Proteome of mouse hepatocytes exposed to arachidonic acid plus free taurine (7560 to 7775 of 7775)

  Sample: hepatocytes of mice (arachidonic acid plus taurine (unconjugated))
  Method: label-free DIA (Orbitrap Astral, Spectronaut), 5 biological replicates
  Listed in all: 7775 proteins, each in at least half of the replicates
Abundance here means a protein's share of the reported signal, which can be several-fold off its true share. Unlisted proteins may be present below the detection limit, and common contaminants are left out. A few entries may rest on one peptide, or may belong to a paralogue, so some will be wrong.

rank	gene	accession	abundance (ppm)	seen in
7560	Ercc1	P07903	0.45	5/5
7561	Zcrb1	Q9CZ96	0.45	5/5
7562	Kmt2b	O08550	0.45	5/5
7563	Rassf6	Q80UQ2	0.45	5/5
7564	Wdsub1	Q9D0I6	0.45	5/5
7565	Ptp4a2	O70274	0.45	5/5
7566	Ndor1	A2AI05	0.45	5/5
7567	Tmem164	Q6PHN7	0.45	5/5
7568	Cyth2	P63034	0.45	5/5
7569	R3hdm1	E9Q9Q2	0.45	5/5
7570	Ankrd44	B2RXR6	0.44	5/5
7571	Helz	Q6DFV5	0.44	5/5
7572	Marchf8	Q9DBD2	0.44	5/5
7573	Pdcd2l	Q8C5N5	0.44	5/5
7574	Mkln1	O89050	0.44	5/5
7575	Dhdds	Q99KU1	0.44	5/5
7576	Cdk5rap2	Q8K389	0.44	5/5
7577	Foxo3	Q9WVH4	0.44	5/5
7578	Fastk	Q9JIX9	0.43	5/5
7579	Pigp	Q9JHG1	0.43	5/5
7580	Zcchc7	B1AX39	0.43	5/5
7581	Rgl2	Q61193	0.43	5/5
7582	Maz	P56671	0.43	5/5
7583	Map2k5	Q9WVS7	0.43	5/5
7584	Fos	P01101	0.43	4/5
7585	Csf1r	P09581	0.43	5/5
7586	Plekha2	Q9ERS5	0.43	5/5
7587	Efna1	P52793	0.43	5/5
7588	Slc4a1	P04919	0.43	5/5
7589	Evc	P57680	0.43	5/5
7590	Otud3	B1AZ99	0.42	5/5
7591	Peds1	Q99LQ7	0.42	5/5
7592	Supt20h	Q7TT00	0.42	5/5
7593	Atad2	Q8CDM1	0.42	5/5
7594	Fv1	P70213	0.42	5/5
7595	Klhl20	Q8VCK5	0.42	5/5
7596	Tfeb	Q9R210	0.42	5/5
7597	Mb21d2	Q8C525	0.42	4/5
7598	Aplf	Q9D842	0.42	5/5
7599	Atg4d	Q8BGV9	0.41	5/5
7600	Gtf3c6	Q9D8P7	0.41	5/5
7601	Fbxw9	F8VPX2	0.41	5/5
7602	Golm1	Q91XA2	0.41	5/5
7603	Atxn1l	P0C7T6	0.41	5/5
7604	Tpgs1	Q99MS8	0.41	5/5
7605	Gata4	Q08369	0.41	5/5
7606	Fam168a	Q8BGZ2	0.41	5/5
7607	Zbtb44	Q8R0A2	0.4	5/5
7608	Ing3	Q8VEK6	0.4	5/5
7609	Polr3h	Q9D2C6	0.4	5/5
7610	Slc26a6	Q8CIW6	0.4	5/5
7611	Fyb1	O35601	0.4	5/5
7612	Nr1d1	Q3UV55	0.4	5/5
7613	Parp2	O88554	0.4	5/5
7614	Gpn1	Q8VCE2	0.4	5/5
7615	Stk39	Q9Z1W9	0.4	5/5
7616	Mast3	Q3U214	0.39	5/5
7617	Inpp4a	Q9EPW0	0.39	5/5
7618	Q3U6N9	Q3U6N9	0.39	5/5
7619	Atrip	Q8BMG1	0.39	5/5
7620	Arid5a	Q3U108	0.39	5/5
7621	Ltbr	P50284	0.39	5/5
7622	Mpzl3	Q3V3F6	0.39	5/5
7623	Myl1	P05977	0.39	4/5
7624	Akap11	E9Q777	0.39	5/5
7625	Tmcc3	Q8R310	0.38	5/5
7626	Rfng	O09009	0.38	5/5
7627	Elf2	Q9JHC9	0.38	5/5
7628	Tlk1	Q8C0V0	0.38	5/5
7629	Smco4	Q9JIS3	0.38	5/5
7630	Taf13	P61216	0.37	4/5
7631	Mtcp1	Q60945	0.37	5/5
7632	Mrtfa	Q8K4J6	0.37	5/5
7633	Lyrm9	Q3UN90	0.36	5/5
7634	Serpina11	Q8CIE0	0.36	5/5
7635	Zbtb40	Q6PCS8	0.36	5/5
7636	Gon4l	Q9DB00	0.35	5/5
7637	Fam169b	Q8CHT6	0.35	5/5
7638	Tgfa	P48030	0.35	5/5
7639	Adnp2	Q8CHC8	0.35	5/5
7640	Cnksr3	Q8BMA3	0.35	5/5
7641	Ranbp6	Q8BIV3	0.35	5/5
7642	Frmd6	Q8C0V9	0.35	5/5
7643	Lrrc14	Q8VC16	0.35	5/5
7644	Rpain	Q9CWY9	0.35	5/5
7645	Poc5	Q9DBS8	0.35	5/5
7646	Gpn2	Q8VEJ1	0.34	5/5
7647	Zrsr2-ps1	Q64707	0.34	5/5
7648	Nsun3	Q8CCT7	0.34	5/5
7649	Tmem176a	Q9DCS1	0.34	4/5
7650	Zbtb9	Q8CDC7	0.34	5/5
7651	Tgfbr2	Q62312	0.34	5/5
7652	Arhgef3	Q91X46	0.34	5/5
7653	Rnft1	Q9DCN7	0.34	4/5
7654	Rchy1	Q9CR50	0.34	5/5
7655	Arhgap6	O54834	0.34	5/5
7656	Pigv	Q7TPN3	0.34	4/5
7657	Cep68	Q8C0D9	0.34	5/5
7658	Rab28	Q99KL7	0.34	5/5
7659	Klf3	Q60980	0.33	5/5
7660	Prnp	P04925	0.33	5/5
7661	Lrrc58	Q3UGP9	0.33	5/5
7662	Map3k11	Q80XI6	0.33	5/5
7663	Prr16	A3KMN5	0.33	5/5
7664	Ino80c	Q8BHA0	0.33	5/5
7665	Ssbp3	Q9D032	0.33	5/5
7666	Dhx34	Q9DBV3	0.33	5/5
7667	Plekha3	Q9ERS4	0.32	4/5
7668	Leng9	Q8BTN6	0.32	5/5
7669	Map3k6	Q9WTR2	0.32	5/5
7670	Slc41a3	Q921R8	0.32	5/5
7671	Btbd2	E9PY28	0.32	5/5
7672	Slc7a7	Q9Z1K8	0.32	5/5
7673	Epb41l3	Q9WV92	0.32	4/5
7674	Phf20	Q8BLG0	0.32	5/5
7675	Hmga2	P52927	0.32	5/5
7676	Arid4a	F8VPQ2	0.31	5/5
7677	Slc36a4	Q8CH36	0.31	5/5
7678	Ppp1r15b	Q8BFW3	0.31	5/5
7679	Klf12	O35738	0.31	5/5
7680	Golph3l	Q8R088	0.31	5/5
7681	Wrap73	Q9JM98	0.31	5/5
7682	Kctd3	Q8BFX3	0.31	5/5
7683	Serpinb6b	O08804	0.3	5/5
7684	Gng10	Q9CXP8	0.3	4/5
7685	Reck	Q9Z0J1	0.3	5/5
7686	R3hdm4	Q4VBF2	0.3	5/5
7687	Tarbp1	E9Q368	0.3	5/5
7688	Sgk3	Q9ERE3	0.3	5/5
7689	Foxa1	P35582	0.3	5/5
7690	Lsp1	P19973	0.3	4/5
7691	Mterf1a	Q8CHZ9	0.3	3/5
7692	Kmt2a	P55200	0.29	5/5
7693	Ehbp1l1	Q99MS7	0.29	5/5
7694	Bicra	F8VPZ9	0.29	3/5
7695	Eef1akmt1	Q9CY45	0.29	5/5
7696	Kcnk5	Q9JK62	0.29	5/5
7697	Npy	P57774	0.29	5/5
7698	Ung	P97931	0.29	5/5
7699	N4bp3	Q8C7U1	0.28	5/5
7700	Crtc3	Q91X84	0.28	5/5
7701	Umad1	E0CXP6	0.28	5/5
7702	Cfp	P11680	0.28	4/5
7703	Eif4ebp1	Q60876	0.28	5/5
7704	Mfsd2a	Q9DA75	0.28	5/5
7705	Dynlt1	P51807	0.27	4/5
7706	Notum	Q8R116	0.27	4/5
7707	Bicd2	Q921C5	0.27	5/5
7708	Apobec1	P51908	0.27	5/5
7709	Ssna1	Q9JJ94	0.27	5/5
7710	Slc39a9	Q8BFU1	0.27	5/5
7711	Osgin1	Q8VC10	0.27	4/5
7712	Snupn	Q80W37	0.27	5/5
7713	Tti1	Q91V83	0.27	5/5
7714	Pot1	Q91WC1	0.26	4/5
7715	Kcnj8	P97794	0.26	4/5
7716	Tfpt	Q3U1J1	0.26	5/5
7717	Slc66a1	Q8C4N4	0.26	5/5
7718	Eps8	Q08509	0.26	5/5
7719	Asdurf	A0A494BB10	0.25	4/5
7720	Map3k1	P53349	0.25	5/5
7721	Col6a5	A6H584	0.25	5/5
7722	Fzr1	Q9R1K5	0.25	4/5
7723	Ireb2	Q811J3	0.25	5/5
7724	Arhgap9	Q1HDU4	0.24	4/5
7725	Dnajc9	Q91WN1	0.24	4/5
7726	Armc5	Q5EBP3	0.24	5/5
7727	Spata2l	Q8BNN1	0.23	4/5
7728	E2f4	Q8R0K9	0.23	5/5
7729	Lin9	Q8C735	0.23	5/5
7730	Ncoa3	O09000	0.22	5/5
7731	Spint2	Q9WU03	0.22	4/5
7732	Plxna2	P70207	0.21	5/5
7733	Atg14	Q8CDJ3	0.21	5/5
7734	Limd2	Q8BGB5	0.21	5/5
7735	Bmp8a/Bmp8b	P34821	0.21	5/5
7736	Rab11fip5	Q8R361	0.21	5/5
7737	Ms4a6d/Ms4a6c/Ms4a6b	Q99N07	0.2	4/5
7738	Esr1	P19785	0.2	5/5
7739	Kctd5	Q8VC57	0.2	5/5
7740	Mfsd14b	Q8CIA9	0.2	5/5
7741	Zbtb17	Q60821	0.2	5/5
7742	Cnnm2	Q3TWN3	0.19	3/5
7743	Znf787	Q8BIF9	0.19	4/5
7744	Tsc22d4	Q9EQN3	0.19	5/5
7745	Lrrc28	Q3TX51	0.18	4/5
7746	Znf335	A2A5K6	0.18	4/5
7747	Ier5	O89113	0.18	5/5
7748	Trmt44	Q9D2Q2	0.18	5/5
7749	Atxn7	Q8R4I1	0.18	5/5
7750	Cmklr1	P97468	0.17	5/5
7751	Slc35c2	Q8VCX2	0.17	3/5
7752	Hnf1b	P27889	0.17	4/5
7753	Cyp3a59	D3Z2W7	0.17	5/5
7754	Pacc1	Q9D771	0.17	3/5
7755	Ankrd49	Q8VE42	0.16	5/5
7756	Rapgef1	A0A5F8MPI9	0.16	5/5
7757	Oas2	E9Q9A9	0.16	4/5
7758	Rgs16	P97428	0.16	4/5
7759	Slc37a2	Q9WU81	0.15	5/5
7760	Trak2	Q6P9N8	0.15	4/5
7761	Marchf7	Q9WV66	0.13	5/5
7762	Zzz3	Q6KAQ7	0.13	4/5
7763	Adprm	Q99KS6	0.13	4/5
7764	Ramac	Q9CQY2	0.13	5/5
7765	Igsf6	P0C6B7	0.13	5/5
7766	Dcun1d4	Q8CCA0	0.13	4/5
7767	Anapc11	Q9CPX9	0.13	5/5
7768	Tbpl1	P62340	0.13	3/5
7769	Palm	Q9Z0P4	0.12	4/5
7770	Tlk2	O55047	0.11	5/5
7771	Dlc1	Q9R0Z9	0.1	4/5
7772	Rnf10	Q3UIW5	0.084	3/5
7773	Ctf1	Q60753	0.082	3/5
7774	Utp14b	Q6EJB6	0.072	4/5
7775	Igfbp3	P47878	0.043	3/5